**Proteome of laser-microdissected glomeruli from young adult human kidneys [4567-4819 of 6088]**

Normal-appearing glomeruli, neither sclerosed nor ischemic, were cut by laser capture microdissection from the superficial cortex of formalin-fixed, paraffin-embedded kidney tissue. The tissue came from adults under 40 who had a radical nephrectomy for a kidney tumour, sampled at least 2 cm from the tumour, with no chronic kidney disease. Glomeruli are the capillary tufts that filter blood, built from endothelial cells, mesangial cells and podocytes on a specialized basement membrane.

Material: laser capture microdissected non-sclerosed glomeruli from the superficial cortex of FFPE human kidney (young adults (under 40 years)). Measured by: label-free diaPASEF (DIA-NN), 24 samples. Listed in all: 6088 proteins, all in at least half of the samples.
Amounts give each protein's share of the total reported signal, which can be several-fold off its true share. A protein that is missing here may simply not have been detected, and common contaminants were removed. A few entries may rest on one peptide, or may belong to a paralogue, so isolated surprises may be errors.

gene_name	share (ppm)	detected_in
CPSF3	16	24/24
CLPX	16	23/24
PXDC1	16	22/24
PLCE1	16	23/24
KATNB1	16	24/24
ZBTB20	16	24/24
MZT2B	16	23/24
MRPL38	16	24/24
NBAS	16	24/24
RFC4	16	23/24
RASA4B	16	22/24
HAX1	16	24/24
PPIL4	16	24/24
COG3	16	24/24
PEX19	16	24/24
GPAT4	16	23/24
NRF1	16	21/24
PIGT	16	23/24
GFOD2	16	23/24
TBC1D10B	16	24/24
KCMF1	16	22/24
TACSTD2	16	18/24
NAA25	16	24/24
PCM1	16	23/24
P4HA1	16	24/24
AMPD3	16	22/24
NOL7	16	22/24
EMC7	16	24/24
RPL26L1	16	19/24
CDH6	16	24/24
ARB2A	16	24/24
WDR24	16	18/24
GTF2A1	16	22/24
SEC24D	16	24/24
NUP62	16	24/24
SCAF4	16	23/24
SRRM1	16	24/24
CMC4	16	24/24
Mgu	16	17/24
ZSWIM8	16	24/24
RFC2	16	23/24
SLC4A2	16	20/24
HID1	16	23/24
NT5DC1	16	24/24
SLC2A13	16	21/24
CTIF	16	21/24
SLC66A3	16	20/24
ERF	16	24/24
CBLB	16	22/24
P3H1	16	24/24
KANK4	16	22/24
PRUNE1	16	24/24
PEX3	16	22/24
MT-ND5	16	22/24
MYL3	16	24/24
MAD1L1	15	24/24
ATP2C1	15	22/24
POLR2G	15	24/24
TSKU	15	22/24
DNAJC10	15	24/24
PSME3	15	24/24
XPO4	15	24/24
ADNP	15	22/24
CDHR2	15	20/24
BCAS2	15	23/24
RARS2	15	22/24
TECPR2	15	24/24
SUPV3L1	15	24/24
PIK3R4	15	24/24
BORCS8	15	21/24
KCTD10	15	18/24
LZTS1	15	18/24
PPP3CC	15	19/24
CST4	15	20/24
CSDC2	15	22/24
ODR4	15	24/24
ARL6IP6	15	22/24
TDRP	15	21/24
DMBT1	15	19/24
CCDC86	15	24/24
SMCHD1	15	24/24
ATXN7L3B	15	18/24
ERLIN1	15	23/24
ELP5	15	24/24
KRR1	15	22/24
DDX47	15	22/24
WTAP	15	24/24
WARS2	15	23/24
DCUN1D5	15	24/24
RBM47	15	24/24
UQCC2	15	23/24
MRPL55	15	23/24
NF2	15	24/24
FKBP7	15	20/24
CDH2	15	17/24
CDKN2AIPNL	15	22/24
HK3	15	23/24
INPP1	15	24/24
HDDC3	15	24/24
FNDC3B	15	24/24
IGF2	15	23/24
GTF3C3	15	24/24
SSU72	15	21/24
MORF4L2	15	23/24
FCHSD1	15	19/24
XIAP	15	21/24
GSTA4	15	19/24
EFEMP2	15	24/24
TIMM29	15	23/24
LMOD1	15	20/24
ZG16B	15	19/24
ROBO1	15	24/24
PPP1R3D	15	24/24
CCN5	15	24/24
MYD88	15	24/24
CARD19	15	24/24
NRDC	15	24/24
SIK3	15	22/24
IGKV6D-21	15	22/24
CWC15	15	23/24
FOLH1	15	19/24
UBR2	15	21/24
CRTC1	15	22/24
CEP135	15	24/24
TNPO2	15	24/24
TRPV2	15	23/24
CHCHD4	15	23/24
LPCAT1	15	23/24
RAB15	15	20/24
FGD4	15	24/24
CXCL12	15	23/24
IPO8	15	24/24
SLC7A5	15	17/24
DOCK8	15	22/24
SYNRG	15	21/24
OSCP1	15	23/24
MSH2	15	24/24
HACE1	15	24/24
ZNF598	15	24/24
WDR5	15	24/24
TIMM23	15	21/24
ISY1	15	22/24
SRPK2	15	21/24
FAM234A	15	24/24
NDUFV3	15	22/24
HSPA14	15	22/24
CWF19L1	15	24/24
ROGDI	15	20/24
EIF5A2	15	22/24
POLR2I	15	23/24
SPATA20	15	24/24
ELP2	15	24/24
RXRA	15	24/24
ZC3H11A	15	23/24
NHSL2	15	22/24
SLC33A1	15	24/24
GOLM1	15	21/24
SDE2	15	23/24
SDC2	15	22/24
TOR4A	15	24/24
GPC1	15	24/24
SLC12A2	15	21/24
TBC1D23	15	24/24
MAIP1	15	23/24
ZNF22	15	24/24
MAP4K4	15	23/24
EIF3M	15	24/24
CLIP2	14	24/24
ZC3H14	14	23/24
FASTKD5	14	23/24
MIEF1	14	22/24
RMND1	14	24/24
SELENOO	14	24/24
HYCC2	14	24/24
ZNF592	14	24/24
KCTD21	14	23/24
INTS8	14	22/24
VAMP5	14	22/24
CLCN3	14	24/24
SLC3A1	14	23/24
HGSNAT	14	22/24
CEP41	14	22/24
PRKAB2	14	21/24
ARAF	14	23/24
XPO5	14	23/24
RBM26	14	24/24
HMBOX1	14	24/24
EXOSC6	14	24/24
NAT1	14	24/24
BZW2	14	24/24
LAMA3	14	23/24
NMD3	14	24/24
ISLR	14	20/24
GTF3C5	14	24/24
SLC1A5	14	23/24
PLEKHA2	14	24/24
LRRC8A	14	24/24
PPIG	14	22/24
MON1B	14	23/24
THNSL1	14	24/24
SRBD1	14	23/24
SUMF1	14	23/24
HEXIM1	14	24/24
TCP11L1	14	22/24
SMPD1	14	23/24
ADGRE5	14	23/24
EIF2D	14	24/24
NF1	14	24/24
AZI2	14	21/24
TOR1A	14	20/24
DCAF1	14	24/24
IL1RL1	14	16/24
NOTCH2	14	24/24
MRPL2	14	21/24
NCDN	14	24/24
ODF2	14	23/24
TADA2B	14	15/24
SPG11	14	20/24
NUDCD3	14	24/24
COMMD7	14	21/24
BRD3	14	24/24
COPS7B	14	24/24
SMAD6	14	24/24
TIMM8B	14	23/24
GTF2F1	14	22/24
USP19	14	24/24
MISP3	14	24/24
FAM114A1	14	24/24
IFT74	14	21/24
PTGS1	14	21/24
PUS7	14	21/24
LRCH4	14	24/24
TUBB3	14	21/24
MEAK7	14	24/24
PPP4R3A	14	23/24
CASP6	14	24/24
GJA4	14	21/24
TAOK2	14	24/24
PCDHGC3	14	23/24
PLSCR4	14	22/24
ELF1	14	24/24
ABCC1	14	24/24
LIMD1	14	24/24
RRP1B	14	20/24
BIRC6	14	24/24
CCDC51	14	23/24
SFN	14	17/24
WASF3	14	23/24
FHL5	14	20/24
C19orf25	14	22/24
MEGF9	14	18/24
PAM16	14	20/24
HYCC1	14	23/24